# Protein 4.1 (EPB41) in Gallus gallus

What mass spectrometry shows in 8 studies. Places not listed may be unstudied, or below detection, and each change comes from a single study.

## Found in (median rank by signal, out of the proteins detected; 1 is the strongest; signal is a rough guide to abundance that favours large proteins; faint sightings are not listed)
- bursa of Fabricius (Gallus gallus with Reticuloendotheliosis virus)  rank 910 of 5600 (1 study)
- midbrain  rank 1200 of 5800 (1 study)
- DT40 cells  rank 1300 of 5100 (2 studies, 1200 to 1300)
- liver  rank 1400 of 5300 (1 study)
- brain  rank 2000 of 6300 (1 study)
- chondrogenic micromass culture  rank 3000 of 5900 (1 study)

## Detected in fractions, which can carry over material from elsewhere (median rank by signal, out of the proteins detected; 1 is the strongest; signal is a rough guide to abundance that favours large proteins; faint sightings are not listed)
- DT40 cells, chromatin  rank 960 of 4200 (1 study)

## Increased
- day 6 vs day 1 of chondrogenic culture, in chondrogenic micromass cultures from chicken embryonic limb bud chondroprogenitor cells: 1.7x (n=3)

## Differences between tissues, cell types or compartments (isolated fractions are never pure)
- migrasomes (collagen) vs cell body, in Gallus gallus embryo cells: 2.1x higher (n=3)